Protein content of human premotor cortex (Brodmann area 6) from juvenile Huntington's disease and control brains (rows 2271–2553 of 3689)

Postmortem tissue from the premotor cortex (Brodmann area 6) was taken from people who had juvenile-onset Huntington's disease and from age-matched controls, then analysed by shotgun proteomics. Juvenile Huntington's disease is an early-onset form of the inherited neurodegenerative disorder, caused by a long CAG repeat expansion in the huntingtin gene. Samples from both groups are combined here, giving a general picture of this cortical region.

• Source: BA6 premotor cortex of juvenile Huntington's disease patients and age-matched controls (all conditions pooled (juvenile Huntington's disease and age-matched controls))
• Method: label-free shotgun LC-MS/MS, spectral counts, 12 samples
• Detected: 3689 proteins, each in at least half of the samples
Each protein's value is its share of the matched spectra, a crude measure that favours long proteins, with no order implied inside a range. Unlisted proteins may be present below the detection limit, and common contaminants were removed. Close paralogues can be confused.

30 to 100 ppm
• ABCF1, ATP-binding cassette sub-family F member 1 [Q8NE71]
• ABHD6, Monoacylglycerol lipase ABHD6 [Q9BV23]
• ABR, Active breakpoint cluster region-related protein [Q12979]
• ABRAXAS2, BRISC complex subunit Abraxas 2 [Q15018]
• ACIN1, Apoptotic chromatin condensation inducer in the nucleus [S4R3H4]
• ADAR, Double-stranded RNA-specific adenosine deaminase [P55265]
• ADGRB2, Adhesion G protein-coupled receptor B2 [O60241]
• ADIRF, Adipogenesis regulatory factor [Q15847]
• ADPRS, ADP-ribosylhydrolase ARH3 [Q9NX46]
• ADRM1, Proteasomal ubiquitin receptor ADRM1 [Q16186]
• AGAP1, Arf-GAP with GTPase, ANK repeat and PH domain-containing protein 1 [Q9UPQ3]
• AGPAT1, 1-acyl-sn-glycerol-3-phosphate acyltransferase alpha [Q99943]
• AGPAT3, 1-acyl-sn-glycerol-3-phosphate acyltransferase gamma [Q9NRZ7]
• AIF1L, Allograft inflammatory factor 1-like [Q9BQI0]
• AK2, Adenylate kinase 2, mitochondrial [P54819]
• ALDH1B1, Aldehyde dehydrogenase X, mitochondrial [P30837]
• AP1S1, AP-1 complex subunit sigma-1A [P61966]
• AP3M1, AP-3 complex subunit mu-1 [Q9Y2T2]
• AP3S1, AP-3 complex subunit sigma-1 [Q92572]
• API5, Apoptosis inhibitor 5 [Q9BZZ5]
• APOA2, Apolipoprotein A-II [P02652]
• APPL2, DCC-interacting protein 13-beta [Q8NEU8]
• AQP1, Aquaporin-1 [P29972]
• ARF5, ADP-ribosylation factor 5 [P84085]
• ARHGAP32, Rho GTPase-activating protein 32 [A7KAX9]
• ARHGAP39, Rho GTPase-activating protein 39 [Q9C0H5]
• ARHGAP5, Rho GTPase-activating protein 5 [A0A0A0MSK6]
• ARL2, ADP-ribosylation factor-like protein 2 [P36404]
• ARMC1, Armadillo repeat-containing protein 1 [Q9NVT9]
• ARSA, Arylsulfatase A [P15289]
• ASMTL, Probable bifunctional dTTP/UTP pyrophosphatase/methyltransferase protein [O95671]
• ASNS, Asparagine synthetase [glutamine-hydrolyzing] [P08243]
• ATL3, Atlastin-3 [Q6DD88]
• ATP5MK, ATP synthase F(0) complex subunit k, mitochondrial [Q96IX5]
• ATP6V1G1, V-type proton ATPase subunit G 1 [O75348]
• ATXN2L, Ataxin-2-like protein [Q8WWM7]
• BABAM1, BRISC and BRCA1-A complex member 1 [Q9NWV8]
• BCAT1, Branched-chain-amino-acid aminotransferase, cytosolic [P54687]
• BCKDK, Branched-chain alpha-ketoacid dehydrogenase kinase [O14874]
• BCLAF1, Bcl-2-associated transcription factor 1 [Q9NYF8]
• BUB3, Mitotic checkpoint protein BUB3 [O43684]
• C1QC, Complement C1q subcomponent subunit C [P02747]
• CACNA2D2, Voltage-dependent calcium channel subunit alpha-2/delta-2 [Q9NY47]
• CACNG8, Voltage-dependent calcium channel gamma-8 subunit [Q8WXS5]
• CAMLG, Guided entry of tail-anchored proteins factor CAMLG [P49069]
• CAND2, Cullin-associated NEDD8-dissociated protein 2 [O75155]
• CASTOR2, Cytosolic arginine sensor for mTORC1 subunit 2 [A6NHX0]
• CAVIN2, Caveolae-associated protein 2 [O95810]
• CCDC43, Coiled-coil domain-containing protein 43 [Q96MW1]
• CCDC92, Coiled-coil domain-containing protein 92 [Q53HC0]
• CCK, Cholecystokinin [P06307]
• CDH8, Cadherin-8 [J3KRI5]
• CDIPT, CDP-diacylglycerol--inositol 3-phosphatidyltransferase [O14735]
• CDK5RAP3, CDK5 regulatory subunit-associated protein 3 [Q96JB5]
• CEP41, Centrosomal protein of 41 kDa [Q9BYV8]
• CHCHD4, Mitochondrial intermembrane space import and assembly protein 40 [Q8N4Q1]
• CHMP1A, Charged multivesicular body protein 1a [Q9HD42]
• CHMP2A, Charged multivesicular body protein 2a [O43633]
• CHN1, N-chimaerin [P15882]
• CLPTM1, Putative lipid scramblase CLPTM1 [O96005]
• CNK3/IPCEF1, CNK3/IPCEF1 fusion protein [G9CGD6]
• CNTN4, Contactin-4 [Q8IWV2]
• CNTNAP5, Contactin-associated protein-like 5 [Q8WYK1]
• COA3, Cytochrome c oxidase assembly factor 3 homolog, mitochondrial [Q9Y2R0]
• COA6, Cytochrome c oxidase assembly factor 6 homolog [Q5JTJ3]
• COPS7B, COP9 signalosome complex subunit 7b [Q9H9Q2]
• COQ5, 2-methoxy-6-polyprenyl-1,4-benzoquinol methylase, mitochondrial [Q5HYK3]
• COQ6, Ubiquinone biosynthesis monooxygenase COQ6, mitochondrial [Q9Y2Z9]
• COQ8A, Atypical kinase COQ8A, mitochondrial [Q8NI60]
• COX20, Cytochrome c oxidase assembly protein COX20, mitochondrial [Q5RI15]
• COX7C, Cytochrome c oxidase subunit 7C, mitochondrial [P15954]
• CPEB3, Cytoplasmic polyadenylation element-binding protein 3 [Q8NE35]
• CPM, Carboxypeptidase M [P14384]
• CRYZL1, Quinone oxidoreductase-like protein 1 [O95825]
• CSPG5, Chondroitin sulfate proteoglycan 5 [O95196]
• CTPS1, CTP synthase 1 [P17812]
• CUTA, Protein CutA [O60888]
• CYTH1, Cytohesin-1 [Q15438]
• D2HGDH, D-2-hydroxyglutarate dehydrogenase, mitochondrial [Q8N465]
• DCN, Decorin [P07585]
• DCTN6, Dynactin subunit 6 [O00399]
• DDI2, Protein DDI1 homolog 2 [Q5TDH0]
• DENND4B, DENN domain-containing protein 4B [O75064]
• DKK3, Dickkopf-related protein 3 [Q9UBP4]
• DNAJB11, DnaJ homolog subfamily B member 11 [Q9UBS4]
• DNAJC13, DnaJ homolog subfamily C member 13 [O75165]
• DOC2A, Double C2-like domain-containing protein alpha [Q14183]
• DSP, Desmoplakin [P15924]
• DTX3, Probable E3 ubiquitin-protein ligase DTX3 [Q8N9I9]
• ECI1, Enoyl-CoA delta isomerase 1, mitochondrial [P42126]
• EFHD1, EF-hand domain-containing protein D1 [Q9BUP0]
• EIF2B1, Translation initiation factor eIF2B subunit alpha [Q14232]
• EIF3D, Eukaryotic translation initiation factor 3 subunit D [O15371]
• EIF5B, Eukaryotic translation initiation factor 5B [O60841]
• EIPR1, EARP and GARP complex-interacting protein 1 [Q53HC9]
• EMC2, ER membrane protein complex subunit 2 [Q15006]
• EPB41L2, Band 4.1-like protein 2 [E9PHY5]
• EPHB2, Ephrin type-B receptor 2 [P29323]
• ERMP1, Endoplasmic reticulum metallopeptidase 1 [Q7Z2K6]
• ETHE1, Persulfide dioxygenase ETHE1, mitochondrial [O95571]
• F13A1, Coagulation factor XIII A chain [P00488]
• FAIM2, Protein lifeguard 2 [Q9BWQ8]
• FAM107B, Protein FAM107B [Q9H098]
• FBLN1, Fibulin-1 [B1AHL2]
• FDX2, Ferredoxin-2, mitochondrial [Q6P4F2]
• FIBP, Acidic fibroblast growth factor intracellular-binding protein [O43427]
• G3BP1, Ras GTPase-activating protein-binding protein 1 [Q13283]
• GAD1, Glutamate decarboxylase 1 [Q99259]
• GC, Vitamin D-binding protein [D6RF35]
• GCA, Grancalcin [P28676]
• GCDH, Glutaryl-CoA dehydrogenase, mitochondrial [Q92947]
• GCLM, Glutamate--cysteine ligase regulatory subunit [P48507]
• GHITM, Growth hormone-inducible transmembrane protein [Q9H3K2]
• GIPC1, PDZ domain-containing protein GIPC1 [O14908]
• GOLGA7, Golgin subfamily A member 7 [Q7Z5G4]
• GPR37L1, G-protein coupled receptor 37-like 1 [O60883]
• H1-10, Histone H1.10 [Q92522]
• H1-2, Histone H1.2 [P16403]
• HERC4, Probable E3 ubiquitin-protein ligase HERC4 [Q5GLZ8]
• HID1, Protein HID1 [Q8IV36]
• HIGD1A, HIG1 domain family member 1A, mitochondrial [Q9Y241]
• HNMT, Histamine N-methyltransferase [P50135]
• HNRNPF, Heterogeneous nuclear ribonucleoprotein F [P52597]
• HSBP1, Heat shock factor-binding protein 1 [O75506]
• HSPA13, Heat shock 70 kDa protein 13 [P48723]
• HSPBP1, Hsp70-binding protein 1 [Q9NZL4]
• HSPE1-MOB4, HSPE1-MOB4 readthrough [S4R3N1]
• IGHG4, Immunoglobulin heavy constant gamma 4 [P01861]
• ILK, Scaffold protein ILK [Q13418]
• INF2, Inverted formin-2 [Q27J81]
• IPO9, Importin-9 [Q96P70]
• ISCU, Iron-sulfur cluster assembly enzyme ISCU, mitochondrial [B3KQ30]
• ITPA, Inosine triphosphate pyrophosphatase [Q9BY32]
• KATNAL1, Katanin p60 ATPase-containing subunit A-like 1 [Q9BW62]
• KHDRBS3, KH domain-containing, RNA-binding, signal transduction-associated protein 3 [O75525]
• LIPE, Hormone-sensitive lipase [Q05469]
• LMAN1, Protein ERGIC-53 [P49257]
• LMAN2, Vesicular integral-membrane protein VIP36 [Q12907]
• LPP, Lipoma-preferred partner [Q93052]
• LRPAP1, Alpha-2-macroglobulin receptor-associated protein [P30533]
• LRRC20, Leucine-rich repeat-containing protein 20 [Q8TCA0]
• LUM, Lumican [P51884]
• LUZP1, Leucine zipper protein 1 [Q86V48]
• LYPLAL1, Lysophospholipase-like protein 1 [Q5VWZ2]
• LYRM7, Complex III assembly factor LYRM7 [Q5U5X0]
• MCAM, Cell surface glycoprotein MUC18 [P43121]
• MCRIP1, Mapk-regulated corepressor-interacting protein 1 [C9JLW8]
• MEMO1, Protein MEMO1 [Q9Y316]
• METTL26, Methyltransferase-like 26 [Q96S19]
• MINDY1, Ubiquitin carboxyl-terminal hydrolase MINDY-1 [Q8N5J2]
• MPST, 3-mercaptopyruvate sulfurtransferase [P25325]
• MRPS35, Small ribosomal subunit protein mS35 [P82673]
• MRTFB, Myocardin-related transcription factor B [Q9ULH7]
• MT-ND1, NADH-ubiquinone oxidoreductase chain 1 [P03886]
• MT-ND2, NADH-ubiquinone oxidoreductase chain 2 [P03891]
• MT2A, Metallothionein-2 [P02795]
• MT3, Metallothionein-3 [P25713]
• MTAP, S-methyl-5'-thioadenosine phosphorylase [Q13126]
• MYO1C, Unconventional myosin-Ic [O00159]
• NDUFAF2, NADH dehydrogenase [ubiquinone] 1 alpha subcomplex assembly factor 2 [Q8N183]
• NDUFAF4, NADH dehydrogenase [ubiquinone] 1 alpha subcomplex assembly factor 4 [Q9P032]
• NDUFB7, NADH dehydrogenase [ubiquinone] 1 beta subcomplex subunit 7 [P17568]
• NF1, Neurofibromin [P21359]
• NFU1, NFU1 iron-sulfur cluster scaffold homolog, mitochondrial [Q9UMS0]
• NINJ2, Ninjurin-2 [Q9NZG7]
• NOL3, Nucleolar protein 3 [O60936]
• NOP56, Nucleolar protein 56 [O00567]
• NOVA1, RNA-binding protein Nova-1 [P51513]
• NRAS, GTPase NRas [P01111]
• NRN1, Neuritin [Q9NPD7]
• NT5DC1, 5'-nucleotidase domain-containing protein 1 [Q5TFE4]
• NTPCR, Cancer-related nucleoside-triphosphatase [Q9BSD7]
• NUDT4, Diphosphoinositol polyphosphate phosphohydrolase 2 [Q9NZJ9]
• OBSCN, Obscurin [A6NGQ3]
• PACS2, Phosphofurin acidic cluster sorting protein 2 [Q86VP3]
• PAK5, Serine/threonine-protein kinase PAK 5 [Q9P286]
• PARVA, Alpha-parvin [Q9NVD7]
• PCDH7, Protocadherin-7 [O60245]
• PCP4, Calmodulin regulator protein PCP4 [P48539]
• PDE1C, Dual specificity calcium/calmodulin-dependent 3',5'-cyclic nucleotide phosphodiesterase 1C [Q14123]
• PIK3R1, Phosphatidylinositol 3-kinase regulatory subunit alpha [P27986]
• PITPNC1, Cytoplasmic phosphatidylinositol transfer protein 1 [Q9UKF7]
• PLCD3, 1-phosphatidylinositol 4,5-bisphosphate phosphodiesterase delta-3 [Q8N3E9]
• PLEKHA6, Pleckstrin homology domain-containing family A member 6 [A0A1B0GUN5]
• PLXNB2, Plexin-B2 [O15031]
• PMM1, Phosphomannomutase 1 [Q92871]
• PNPLA6, Patatin-like phospholipase domain-containing protein 6 [Q8IY17]
• PPIL1, Peptidyl-prolyl cis-trans isomerase-like 1 [Q9Y3C6]
• PPP1CC, Serine/threonine-protein phosphatase PP1-gamma catalytic subunit [P36873]
• PPP2R5C, Serine/threonine-protein phosphatase 2A 56 kDa regulatory subunit gamma isoform [Q13362]
• PPP6C, Serine/threonine-protein phosphatase 6 catalytic subunit [O00743]
• PRDX4, Peroxiredoxin-4 [Q13162]
• PREB, Guanine nucleotide-exchange factor SEC12 [Q9HCU5]
• PRKAG1, 5'-AMP-activated protein kinase subunit gamma-1 [P54619]
• PRKAR1B, cAMP-dependent protein kinase type I-beta regulatory subunit [P31321]
• PRODH, Proline dehydrogenase 1, mitochondrial [O43272]
• PRPF8, Pre-mRNA-processing-splicing factor 8 [Q6P2Q9]
• PSD, PH and SEC7 domain-containing protein 1 [A5PKW4]
• PSMF1, Proteasome inhibitor PI31 subunit [Q92530]
• PTMS, Parathymosin [P20962]
• PTN, Pleiotrophin [P21246]
• PTPRE, Receptor-type tyrosine-protein phosphatase epsilon [P23469]
• PTPRN, Receptor-type tyrosine-protein phosphatase-like N [Q16849]
• PTRHD1, Putative peptidyl-tRNA hydrolase PTRHD1 [Q6GMV3]
• RAB27B, Ras-related protein Rab-27B [O00194]
• RAB31, Ras-related protein Rab-31 [Q13636]
• RAB3B, Ras-related protein Rab-3B [P20337]
• RAB8A, Ras-related protein Rab-8A [P61006]
• RAC3, Ras-related C3 botulinum toxin substrate 3 [P60763]
• RANBP9, Ran-binding protein 9 [Q96S59]
• RAP1A, Ras-related protein Rap-1A [P62834]
• RBX1, E3 ubiquitin-protein ligase RBX1 [P62877]
• REEP1, Receptor expression-enhancing protein 1 [Q9H902]
• RETREG2, Reticulophagy regulator 2 [Q8NC44]
• RGN, Regucalcin [Q15493]
• RMND1, Required for meiotic nuclear division protein 1 homolog [Q9NWS8]
• RNF7, RING-box protein 2 [Q9UBF6]
• RNPS1, RNA-binding protein with serine-rich domain 1 [Q15287]
• RPA3, Replication protein A 14 kDa subunit [P35244]
• RPL38, Large ribosomal subunit protein eL38 [P63173]
• RPS15A, Small ribosomal subunit protein uS8 [P62244]
• RPS24, Small ribosomal subunit protein eS24 [P62847]
• S100A10, Protein S100-A10 [P60903]
• S100A11, Protein S100-A11 [P31949]
• S100A16, Protein S100-A16 [Q96FQ6]
• S100A8, Protein S100-A8 [P05109]
• SBDS, Ribosome maturation protein SBDS [Q9Y3A5]
• SCAMP4, Secretory carrier-associated membrane protein 4 [Q969E2]
• SCO1, Protein SCO1 homolog, mitochondrial [O75880]
• SDHAF4, Succinate dehydrogenase assembly factor 4, mitochondrial [Q5VUM1]
• SDHC, Succinate dehydrogenase cytochrome b560 subunit, mitochondrial [Q99643]
• SERPINB1, Leukocyte elastase inhibitor [P30740]
• SH2D5, SH2 domain-containing protein 5 [Q6ZV89]
• SKIC2, Superkiller complex protein 2 [Q15477]
• SKIC3, Superkiller complex protein 3 [Q6PGP7]
• SLC16A2, Monocarboxylate transporter 8 [P36021]
• SLC30A1, Proton-coupled zinc antiporter SLC30A1 [Q9Y6M5]
• SLC30A9, Proton-coupled zinc antiporter SLC30A9, mitochondrial [Q6PML9]
• SMAP2, Stromal membrane-associated protein 2 [Q8WU79]
• SNRPA1, U2 small nuclear ribonucleoprotein A' [P09661]
• SNRPD1, Small nuclear ribonucleoprotein Sm D1 [P62314]
• SNTB2, Beta-2-syntrophin [Q13425]
• SNX17, Sorting nexin-17 [Q15036]
• SOD3, Extracellular superoxide dismutase [Cu-Zn] [P08294]
• SPATA20, Spermatogenesis-associated protein 20 [Q8TB22]
• SPECC1, Cytospin-B [Q5M775]
• SRP54, Signal recognition particle subunit SRP54 [P61011]
• SRP68, Signal recognition particle subunit SRP68 [Q9UHB9]
• SRP9, Signal recognition particle 9 kDa protein [P49458]
• SRR, Serine racemase [Q9GZT4]
• STIM1, Stromal interaction molecule 1 [Q13586]
• SUGP2, SURP and G-patch domain-containing protein 2 [Q8IX01]
• SYAP1, Synapse-associated protein 1 [Q96A49]
• SYNM, Synemin [O15061]
• TAX1BP1, Tax1-binding protein 1 [Q86VP1]
• TECPR1, Tectonin beta-propeller repeat-containing protein 1 [Q7Z6L1]
• TESC, Calcineurin B homologous protein 3 [Q96BS2]
• THEM6, Protein THEM6 [Q8WUY1]
• TIGAR, Fructose-2,6-bisphosphatase TIGAR [Q9NQ88]
• TMCO1, Calcium load-activated calcium channel [Q9UM00]
• TMED7, Transmembrane emp24 domain-containing protein 7 [Q9Y3B3]
• TMEM109, Voltage-gated monoatomic cation channel TMEM109 [Q9BVC6]
• TMEM11, Transmembrane protein 11, mitochondrial [P17152]
• TMEM163, Transmembrane protein 163 [Q8TC26]
• TMEM205, Transmembrane protein 205 [Q6UW68]
• TPR, Nucleoprotein TPR [P12270]
• TRAPPC6B, Trafficking protein particle complex subunit 6B [Q86SZ2]
• TTC9, Tetratricopeptide repeat protein 9A [Q92623]
• TUBB6, Tubulin beta-6 chain [Q9BUF5]
• TXNDC12, Thioredoxin domain-containing protein 12 [O95881]
• UBE2Z, Ubiquitin-conjugating enzyme E2 Z [Q9H832]
• UBXN4, UBX domain-containing protein 4 [Q92575]
• ULK3, Serine/threonine-protein kinase ULK3 [Q6PHR2]
• UQCC2, Ubiquinol-cytochrome c reductase complex assembly factor 2 [Q9BRT2]
• USP11, Ubiquitin carboxyl-terminal hydrolase 11 [P51784]
• VPS18, Vacuolar protein sorting-associated protein 18 homolog [Q9P253]
• VPS25, Vacuolar protein-sorting-associated protein 25 [Q9BRG1]
• VPS26C, Vacuolar protein sorting-associated protein 26C [O14972]
• VPS33A, Vacuolar protein sorting-associated protein 33A [Q96AX1]
• VPS35L, VPS35 endosomal protein-sorting factor-like [Q7Z3J2]
• WIPF2, WAS/WASL-interacting protein family member 2 [Q8TF74]
• ZDHHC5, Palmitoyltransferase ZDHHC5 [Q9C0B5]
• ZYG11B, Protein zyg-11 homolog B [Q9C0D3]